== Proteome of evolved formatotrophic Escherichia coli K4Me2 versus the parental K4e strain [1-255 of 511] ==

K4e is an engineered Escherichia coli that grows on formate through the reductive glycine pathway, using a Pseudomonas NAD-dependent formate dehydrogenase for energy. K4Me2 comes from a strain in which that enzyme was replaced by the molybdenum-dependent, multi-subunit formate dehydrogenase of Cupriavidus necator, expressed from an IPTG-inducible plasmid. That strain was then briefly evolved on formate. K4Me2 carries a lac operator mutation that raises cnFDH expression and a point mutation in the RNA polymerase β′ gene rpoC, and it was the best mevalonate producer.

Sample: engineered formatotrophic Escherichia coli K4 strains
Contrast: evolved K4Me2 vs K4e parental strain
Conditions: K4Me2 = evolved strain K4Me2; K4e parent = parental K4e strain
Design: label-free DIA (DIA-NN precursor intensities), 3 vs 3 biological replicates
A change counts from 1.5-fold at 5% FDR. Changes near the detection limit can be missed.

Of 1383 proteins tested, 274 were higher and 237 lower in “K4Me2” than in “K4e parent”.

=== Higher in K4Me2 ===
gene	description	factor	consistent replicates
lacI	Lactose operon repressor	280-fold	3/3
fdsA	Formate dehydrogenase	39-fold	3/3
lamB	Maltoporin	31-fold	3/3
msrB	Peptide methionine sulfoxide reductase MsrB	25-fold	3/3
aphA	Class B acid phosphatase	23-fold	3/3
ydeN	Uncharacterized sulfatase YdeN	18-fold	3/3
malE	Maltose-binding periplasmic protein	17-fold	3/3
tdk	Thymidine kinase	15-fold	3/3
uhpA	Transcriptional regulatory protein UhpA	14-fold	3/3
fadB	Fatty acid oxidation complex subunit alpha	12-fold	3/3
mglA	Galactose/methyl galactoside import ATP-binding protein MglA	12-fold	3/3
lplA	Lipoate-protein ligase A	11-fold	3/3
fadA	3-ketoacyl-CoA thiolase	9.3-fold	3/3
gloB	Hydroxyacylglutathione hydrolase	9.3-fold	3/3
yedE	UPF0394 inner membrane protein YedE	9.2-fold	3/3
btuB	Vitamin B12 transporter BtuB	8.4-fold	3/3
betB	NAD/NADP-dependent betaine aldehyde dehydrogenase	8.1-fold	2/2
pmrD	Signal transduction protein PmrD	8.1-fold	3/3
yjcH	Inner membrane protein YjcH	7.5-fold	3/3
nanE	Putative N-acetylmannosamine-6-phosphate 2-epimerase	7.4-fold	3/3
fadL	Long-chain fatty acid transport protein	7.4-fold	3/3
rluC	Ribosomal large subunit pseudouridine synthase C	6.3-fold	3/3
hsdR	Type I restriction enzyme EcoKI R protein	6.1-fold	3/3
ompF	Outer membrane protein F	6-fold	3/3
fadI	3-ketoacyl-CoA thiolase	5.9-fold	3/3
ydcI	Uncharacterized HTH-type transcriptional regulator YdcI	5.9-fold	3/3
hmp	Flavohemoprotein	5.5-fold	3/3
cycA	D-serine/D-alanine/glycine transporter	5.4-fold	3/3
mglB	D-galactose-binding periplasmic protein	5.3-fold	3/3
gutQ	Arabinose 5-phosphate isomerase GutQ	4.9-fold	3/3
ugpB	sn-glycerol-3-phosphate-binding periplasmic protein UgpB	4.9-fold	3/3
acrB	Multidrug efflux pump subunit AcrB	4.6-fold	3/3
slmA	Nucleoid occlusion factor SlmA	4.5-fold	3/3
mmuM	Homocysteine S-methyltransferase	4.4-fold	3/3
yecS	Inner membrane amino-acid ABC transporter permease protein YecS	4.4-fold	3/3
atpC	ATP synthase epsilon chain	4.4-fold	3/3
rnk	Regulator of nucleoside diphosphate kinase	4.3-fold	3/3
mntR	Transcriptional regulator MntR	4.2-fold	3/3
modA	Molybdate-binding periplasmic protein	4.1-fold	3/3
mppA	Periplasmic murein peptide-binding protein	4.1-fold	3/3
fucI	L-fucose isomerase	4-fold	3/3
glpK	Glycerol kinase	4-fold	3/3
acs	Acetyl-coenzyme A synthetase	4-fold	3/3
nagZ	Beta-hexosaminidase	3.9-fold	3/3
phoE	Outer membrane pore protein E	3.8-fold	2/2
asmA	Protein AsmA	3.8-fold	3/3
speG	Spermidine N(1)-acetyltransferase	3.7-fold	3/3
ribB	3,4-dihydroxy-2-butanone 4-phosphate synthase	3.7-fold	3/3
tnaA	Tryptophanase	3.7-fold	3/3
fadD	Long-chain-fatty-acid--CoA ligase	3.7-fold	3/3
cmk	Cytidylate kinase	3.6-fold	3/3
folX	D-erythro-7,8-dihydroneopterin triphosphate epimerase	3.6-fold	3/3
ynfB	UPF0482 protein YnfB	3.6-fold	3/3
lpxB	Lipid-A-disaccharide synthase	3.6-fold	3/3
yeeN	Probable transcriptional regulatory protein YeeN	3.6-fold	3/3
uxuB	D-mannonate oxidoreductase	3.5-fold	3/3
mukB	Chromosome partition protein MukB	3.5-fold	3/3
treA	Periplasmic trehalase	3.5-fold	3/3
uidA	Beta-glucuronidase	3.5-fold	3/3
fumA	Fumarate hydratase class I, aerobic	3.5-fold	3/3
glnH	Glutamine-binding periplasmic protein	3.4-fold	3/3
fadJ	Fatty acid oxidation complex subunit alpha	3.4-fold	3/3
yjeI	Uncharacterized protein YjeI	3.4-fold	3/3
yceD	Uncharacterized protein YceD	3.4-fold	3/3
ppiA	Peptidyl-prolyl cis-trans isomerase A	3.3-fold	3/3
bglX	Periplasmic beta-glucosidase	3.3-fold	3/3
ytfJ	Uncharacterized protein YtfJ	3.3-fold	3/3
cpdB	2',3'-cyclic-nucleotide 2'-phosphodiesterase/3'-nucleotidase	3.3-fold	3/3
ftnA	Ferritin-1	3.3-fold	3/3
rihC	Non-specific ribonucleoside hydrolase RihC	3.2-fold	3/3
argT	Lysine-arginine-ornithine-binding periplasmic protein	3.2-fold	3/3
yceI	Protein YceI	3.2-fold	3/3
nlpD	Murein hydrolase activator NlpD	3.2-fold	3/3
purU	Formyltetrahydrofolate deformylase	3.2-fold	3/3
hexR	HTH-type transcriptional regulator HexR	3.1-fold	3/3
hemG	Protoporphyrinogen IX dehydrogenase [menaquinone]	3.1-fold	3/3
ilvA	L-threonine dehydratase biosynthetic IlvA	3.1-fold	3/3
gltI	Glutamate/aspartate periplasmic-binding protein	3.1-fold	3/3
rbsK	Ribokinase	3-fold	3/3
dppD	Dipeptide transport ATP-binding protein DppD	3-fold	3/3
dcuA	Anaerobic C4-dicarboxylate transporter DcuA	3-fold	3/3
pstS	Phosphate-binding protein PstS	3-fold	3/3
lexA	LexA repressor	2.9-fold	3/3
wzzB	Chain length determinant protein	2.9-fold	3/3
narP	Nitrate/nitrite response regulator protein NarP	2.9-fold	3/3
gmhB	D-glycero-beta-D-manno-heptose-1,7-bisphosphate 7-phosphatase	2.9-fold	3/3
actP	Cation/acetate symporter ActP	2.9-fold	3/3
ucpA	Oxidoreductase UcpA	2.9-fold	3/3
ompC	Outer membrane protein C	2.9-fold	3/3
acrA	Multidrug efflux pump subunit AcrA	2.9-fold	3/3
creA	Protein CreA	2.8-fold	2/2
metQ	D-methionine-binding lipoprotein MetQ	2.8-fold	3/3
aldA	Lactaldehyde dehydrogenase	2.8-fold	3/3
kgtP	Alpha-ketoglutarate permease	2.8-fold	3/3
trpR	Trp operon repressor	2.8-fold	3/3
ftsA	Cell division protein FtsA	2.8-fold	3/3
cysB	HTH-type transcriptional regulator CysB	2.8-fold	3/3
ptsN	Nitrogen regulatory protein	2.7-fold	3/3
fdhE	Protein FdhE	2.7-fold	3/3
ubiI	2-octaprenylphenol hydroxylase	2.7-fold	3/3
anmK	Anhydro-N-acetylmuramic acid kinase	2.7-fold	3/3
pyrF	Orotidine 5'-phosphate decarboxylase	2.7-fold	3/3
glnQ	Glutamine transport ATP-binding protein GlnQ	2.7-fold	3/3

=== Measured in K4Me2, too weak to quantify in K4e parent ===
gene name	protein name	replicates detected
fdsB	NAD-dependent formate dehydrogenase beta subunit	3/3
fdhD	Sulfur carrier protein FdhD	3/3
malM	Maltose operon periplasmic protein	3/3
fucU	L-fucose mutarotase	3/3
surE	5'/3'-nucleotidase SurE	3/3
dtd	D-tyrosyl-tRNA(Tyr) deacylase	3/3
garR	2-hydroxy-3-oxopropionate reductase	3/3
fadE	Acyl-coenzyme A dehydrogenase	3/3
hycE	Formate hydrogenlyase subunit 5	3/3
yecC	Uncharacterized amino-acid ABC transporter ATP-binding protein YecC	3/3
qorB	Quinone oxidoreductase 2	3/3
alsB	D-allose-binding periplasmic protein	3/3
malK	Maltose/maltodextrin import ATP-binding protein MalK	3/3
pldA	Phospholipase A1	3/3
yceM	Putative oxidoreductase YceM	3/3
feaB	Phenylacetaldehyde dehydrogenase	3/3
yfdH	Bactoprenol glucosyl transferase homolog from prophage CPS-53	3/3
metR	HTH-type transcriptional regulator MetR	3/3
argC	N-acetyl-gamma-glutamyl-phosphate reductase	3/3
mutS	DNA mismatch repair protein MutS	3/3
ddpA	Probable D,D-dipeptide-binding periplasmic protein DdpA	3/3
fiu	Catecholate siderophore receptor Fiu	3/3
putP	Sodium/proline symporter	3/3
apbE	Thiamine biosynthesis lipoprotein ApbE	3/3
ydcT	Uncharacterized ABC transporter ATP-binding protein YdcT	3/3
oppD	Oligopeptide transport ATP-binding protein OppD	3/3
rssB	Regulator of RpoS	3/3

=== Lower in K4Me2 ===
gene	protein name	factor	consistent replicates
mdtE	Multidrug resistance protein MdtE	73-fold	3/3
ulaF	L-ribulose-5-phosphate 4-epimerase UlaF	36-fold	2/2
gadB	Glutamate decarboxylase beta	35-fold	3/3
glsA1	Glutaminase 1	34-fold	3/3
gadC	Probable glutamate/gamma-aminobutyrate antiporter	31-fold	3/3
rmf	Ribosome modulation factor	29-fold	3/3
coaE	Dephospho-CoA kinase	23-fold	2/2
gadA	Glutamate decarboxylase alpha	21-fold	3/3
treF	Cytoplasmic trehalase	20-fold	3/3
hdeA	Acid stress chaperone HdeA	16-fold	3/3
hdeB	Acid stress chaperone HdeB	11-fold	3/3
cbpA	Curved DNA-binding protein	10-fold	3/3
slp	Outer membrane protein slp	10-fold	3/3
yebV	Uncharacterized protein YebV	8.1-fold	3/3
yjjV	Uncharacterized deoxyribonuclease YjjV	7.9-fold	2/2
miaB	(Dimethylallyl)adenosine tRNA methylthiotransferase MiaB	6.9-fold	2/2
clpB	Chaperone protein ClpB	6.7-fold	3/3
tyrA	T-protein	6.7-fold	3/3
cca	Multifunctional CCA protein	6.6-fold	3/3
cspA	Cold shock protein CspA	6.5-fold	3/3
leuC	3-isopropylmalate dehydratase large subunit	6.1-fold	3/3
aidB	Putative acyl-CoA dehydrogenase AidB	5.8-fold	2/2
sufD	FeS cluster assembly protein SufD	5.5-fold	3/3
rlmN	Dual-specificity RNA methyltransferase RlmN	5.4-fold	3/3
ibpA	Small heat shock protein IbpA	5.3-fold	3/3
dnaK	Chaperone protein DnaK	4.7-fold	3/3
adhP	Alcohol dehydrogenase, propanol-preferring	4.6-fold	3/3
yiaJ	HTH-type transcriptional regulator YiaJ	4.5-fold	2/2
yibF	Uncharacterized GST-like protein YibF	4.5-fold	3/3
ycjX	Uncharacterized protein YcjX	4.1-fold	3/3
rsmJ	Ribosomal RNA small subunit methyltransferase J	4.1-fold	3/3
yhjG	Uncharacterized protein YhjG	4-fold	3/3
hslU	ATP-dependent protease ATPase subunit HslU	3.8-fold	3/3
sra	Stationary-phase-induced ribosome-associated protein	3.5-fold	3/3
htpG	Chaperone protein HtpG	3.5-fold	3/3
phnB	Protein PhnB	3.4-fold	3/3
pflB	Formate acetyltransferase 1	3.3-fold	3/3
pitA	Low-affinity inorganic phosphate transporter 1	3.2-fold	3/3
groL	60 kDa chaperonin	3.2-fold	3/3
talA	Transaldolase A	3.2-fold	3/3
copA	Copper-exporting P-type ATPase A	3.1-fold	3/3
yahK	Aldehyde reductase YahK	3.1-fold	3/3
yqjK	Uncharacterized protein YqjK	3.1-fold	3/3
tktB	Transketolase 2	3.1-fold	3/3
prlC	Oligopeptidase A	3.1-fold	3/3
glyQ	Glycine--tRNA ligase alpha subunit	3.1-fold	3/3
amyA	Cytoplasmic alpha-amylase	3-fold	3/3
leuD	3-isopropylmalate dehydratase small subunit	3-fold	3/3
folM	Dihydrofolate reductase FolM	3-fold	3/3
mscM	Miniconductance mechanosensitive channel MscM	2.9-fold	3/3
ibpB	Small heat shock protein IbpB	2.9-fold	3/3
rlmE	Ribosomal RNA large subunit methyltransferase E	2.8-fold	3/3
yhjJ	Protein YhjJ	2.8-fold	3/3
entB	Isochorismatase	2.8-fold	3/3
mfd	Transcription-repair-coupling factor	2.7-fold	3/3
aldB	Aldehyde dehydrogenase B	2.7-fold	3/3
glyS	Glycine--tRNA ligase beta subunit	2.7-fold	3/3
uvrA	UvrABC system protein A	2.7-fold	3/3
selB	Selenocysteine-specific elongation factor	2.7-fold	3/3
rpmE	50S ribosomal protein L31	2.6-fold	3/3
avtA	Valine--pyruvate aminotransferase	2.6-fold	3/3
rpmF	50S ribosomal protein L32	2.6-fold	3/3
thiM	Hydroxyethylthiazole kinase	2.5-fold	3/3
sufC	Probable ATP-dependent transporter SufC	2.5-fold	3/3
sufS	Cysteine desulfurase	2.5-fold	3/3
ycaC	Uncharacterized protein YcaC	2.5-fold	3/3
yghA	Uncharacterized oxidoreductase YghA	2.5-fold	3/3
ycjF	UPF0283 membrane protein YcjF	2.5-fold	3/3
cysH	Phosphoadenosine phosphosulfate reductase	2.5-fold	3/3
yhgF	Protein YhgF	2.5-fold	3/3
rpmB	50S ribosomal protein L28	2.5-fold	3/3
poxB	Pyruvate dehydrogenase [ubiquinone]	2.4-fold	3/3
ydhS	Uncharacterized protein YdhS	2.4-fold	3/3
rlmJ	Ribosomal RNA large subunit methyltransferase J	2.4-fold	3/3
purA	Adenylosuccinate synthetase	2.4-fold	3/3
ahpF	Alkyl hydroperoxide reductase subunit F	2.4-fold	3/3
plsX	Phosphate acyltransferase	2.4-fold	3/3
groS	10 kDa chaperonin	2.4-fold	3/3
qorA	Quinone oxidoreductase 1	2.4-fold	3/3
ispG	4-hydroxy-3-methylbut-2-en-1-yl diphosphate synthase	2.4-fold	3/3
entF	Enterobactin synthase component F	2.4-fold	3/3
yqjG	Glutathionyl-hydroquinone reductase YqjG	2.3-fold	3/3
otsB	Trehalose-6-phosphate phosphatase	2.3-fold	3/3
corC	Magnesium and cobalt efflux protein CorC	2.3-fold	3/3
otsA	Alpha,alpha-trehalose-phosphate synthase	2.3-fold	3/3
dps	DNA protection during starvation protein	2.3-fold	3/3
adhE	Aldehyde-alcohol dehydrogenase	2.3-fold	3/3
pykF	Pyruvate kinase I	2.3-fold	3/3
metK	S-adenosylmethionine synthase	2.3-fold	3/3
mscS	Small-conductance mechanosensitive channel	2.3-fold	3/3
katG	Catalase-peroxidase	2.3-fold	3/3
ubiF	2-octaprenyl-3-methyl-6-methoxy-1,4-benzoquinol hydroxylase	2.3-fold	3/3
lptG	Lipopolysaccharide export system permease protein LptG	2.2-fold	3/3
ygaM	Uncharacterized protein YgaM	2.2-fold	3/3
yjbR	Uncharacterized protein YjbR	2.2-fold	3/3
rplN	50S ribosomal protein L14	2.2-fold	3/3
gor	Glutathione reductase	2.2-fold	3/3
yajO	Uncharacterized oxidoreductase YajO	2.2-fold	3/3
gcd	Quinoprotein glucose dehydrogenase	2.2-fold	3/3
ybeD	UPF0250 protein YbeD	2.2-fold	3/3
hslV	ATP-dependent protease subunit HslV	2.2-fold	3/3
trpC	Tryptophan biosynthesis protein TrpCF	2.2-fold	3/3

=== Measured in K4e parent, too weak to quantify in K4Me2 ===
gene or accession	protein name	replicates detected
LAGYAGDVWFPQPAPK	Formate dehydrogenase	3/3
LALTAGIGSDHVDLQSAIDR	Formate dehydrogenase	3/3
ELNLTWHATR	Formate dehydrogenase	3/3
EILECFFEGR	Formate dehydrogenase	3/3
LAPFDVHLHYTDR	Formate dehydrogenase	3/3
VLCVLYDDPVDGYPK	Formate dehydrogenase	3/3
PIRDEYLIVQGGALAGTGAHSYSK	Formate dehydrogenase	3/3
ELVDADVVISQPFWPAYLTPER	Formate dehydrogenase	3/3
IDHYPGGQTLPTPK	Formate dehydrogenase	3/3
YLESNGHTLVVTSDKDGPDSVFER	Formate dehydrogenase	3/3
GGWNIADCVSHAYDLEAMHVGTVAAGR	Formate dehydrogenase	3/3
NYLPSHEWAR	Formate dehydrogenase	3/3
AIDFTPGQLLGSVSGELGLR	Formate dehydrogenase	3/3
gadE	Transcriptional regulator GadE	3/3
RLAPFDVHLHYTDR	Formate dehydrogenase	3/3
ulaE	L-ribulose-5-phosphate 3-epimerase UlaE	3/3
cfa	Cyclopropane-fatty-acyl-phospholipid synthase	3/3
ydiZ	Uncharacterized protein YdiZ	3/3
cbpM	Chaperone modulatory protein CbpM	3/3
yqjE	Inner membrane protein YqjE	3/3
yiaG	Uncharacterized HTH-type transcriptional regulator YiaG	3/3
ahr	Aldehyde reductase Ahr	3/3
nhaR	Transcriptional activator protein NhaR	3/3

Much of this pattern is already seen in the cnFDH strain carrying only the lac operator mutation, so it largely reflects the formate dehydrogenase swap and its raised expression, with the rpoC mutation adding to it. Acid-resistance proteins (GadA, GadB, GadC, HdeA, HdeB) and the chaperones DnaK, ClpB and IbpA are lower. Maltose-system proteins (LamB, MalE, MalM) and fatty-acid uptake and β-oxidation proteins (FadA, FadB, FadI, FadE, FadL) are higher; the Pseudomonas formate dehydrogenase was detected only in K4e.